Title: Sus scrofa GGPS1 Geranylgeranyl diphosphate synthase 1

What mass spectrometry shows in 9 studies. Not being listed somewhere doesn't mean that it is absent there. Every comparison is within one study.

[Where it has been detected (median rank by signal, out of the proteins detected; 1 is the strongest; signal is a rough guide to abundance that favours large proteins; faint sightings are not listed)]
oocytes  no. 840 of 1700 (1 study)
fermented sausage (Sus scrofa with Lactococcus lactis)  no. 1200 of 1900 (1 study)
granulosa cells  no. 1900 of 4300 (1 study)
pancreatic ductal organoids  no. 3100 of 8300 (1 study)
caudate nucleus  no. 2800 of 5100 (1 study)
endometrium  no. 2900 of 5100 (1 study)
cerebral cortex  no. 3000 of 4600 (1 study)
pancreas  no. 3700 of 6500 (2 studies, 3600 to 3800)
longissimus dorsi muscle  no. 3300 of 5100 (1 study)

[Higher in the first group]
6 months vs 0 months old, small-body Lijiang pigs [longissimus dorsi muscle of small-body Lijiang pigs]: 1.7× (n=3)